# Ixodes ricinus A0A131XYL3, Putative chymotrypsin-c

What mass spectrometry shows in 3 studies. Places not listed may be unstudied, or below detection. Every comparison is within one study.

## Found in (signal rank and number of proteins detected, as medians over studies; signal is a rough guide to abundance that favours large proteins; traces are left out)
- midgut | no. 76 of 430 (3 studies, 1 to 160)

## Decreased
- 3 days of feeding vs unfed — midgut of adult female Ixodes ricinus ticks — quantified only in Unfed (n=3)
- 6 days after detachment vs unfed — midgut of adult female Ixodes ricinus ticks — 2.6x (n=3)
- blood feeding vs serum feeding — midgut of Ixodes ricinus nymphs — 2.7x (n=3)